Lactoylglutathione lyase (GLYMA_08G035400) in Glycine max

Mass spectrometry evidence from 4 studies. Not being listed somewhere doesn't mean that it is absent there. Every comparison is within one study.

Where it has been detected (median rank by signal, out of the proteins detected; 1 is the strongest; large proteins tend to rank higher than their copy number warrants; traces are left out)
leaf: rank 290 of 4500 (2 studies, 260 to 310)
tofu: rank 620 of 1300 (1 study)
radicle: rank 2100 of 3100 (1 study)